## Bile acids in mouse colon after cefoperazone versus vehicle

Mice received the broad-spectrum cephalosporin cefoperazone or a vehicle, and bile acids in colonic samples were quantified by targeted LC-MS/MS. Gut bacteria deconjugate taurine- and glycine-linked bile acids and convert primary bile acids such as cholic and chenodeoxycholic acid into secondary ones such as deoxycholic and lithocholic acid. Antibiotics that deplete these bacteria are therefore expected to reshape the bile acid pool.

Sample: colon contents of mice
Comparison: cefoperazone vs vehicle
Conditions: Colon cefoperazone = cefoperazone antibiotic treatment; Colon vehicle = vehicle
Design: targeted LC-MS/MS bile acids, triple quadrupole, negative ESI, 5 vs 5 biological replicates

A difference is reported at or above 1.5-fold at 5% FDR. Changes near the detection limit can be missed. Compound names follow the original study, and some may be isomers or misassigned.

Of 15 compounds compared, 2 were higher and 6 lower in “Colon cefoperazone” than in “Colon vehicle”.

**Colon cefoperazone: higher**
Taurocholic acid  13×, q=0.0007
Taurochenodeoxycholic acid  4.6×, q=0.002

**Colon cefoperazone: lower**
beta-Muricholic acid  760×, q=1e-06
alpha-Muricholic acid  45×, q=0.01
Lithocholic acid  37×, q=0.0003
Hyocholic acid  11×, q=0.008
Taurodeoxycholic acid  6.1×, q=0.02
Cholic acid  2.6×, q=0.01

Taurine-conjugated primary bile acids (taurocholic and taurochenodeoxycholic acid) are higher with cefoperazone. Unconjugated muricholic acids and the secondary bile acids lithocholic and taurodeoxycholic acid are lower. This fits a loss of bacterial deconjugation and 7α-dehydroxylation.